Daphnia magna APZ42_027185 – Superoxide dismutase [A0A0P5RAN0]

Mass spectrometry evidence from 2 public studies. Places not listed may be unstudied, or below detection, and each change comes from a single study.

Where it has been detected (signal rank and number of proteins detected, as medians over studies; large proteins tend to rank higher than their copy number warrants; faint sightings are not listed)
  gut — no. 270 of 5000 (1 study)
  whole body — no. 380 of 4400 (1 study)
  whole organism — no. 440 of 2300 (1 study)